== Triethyl phosphate ==

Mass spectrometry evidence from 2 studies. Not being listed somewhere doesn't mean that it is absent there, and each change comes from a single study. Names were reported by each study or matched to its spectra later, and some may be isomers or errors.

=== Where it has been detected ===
* clear cell renal cell carcinoma (Homo sapiens) — 1 study
* kidney (Homo sapiens) — 1 study
* liver (Macaca fascicularis) — 1 study
* hepatic portal vein serum (Macaca fascicularis) — 1 study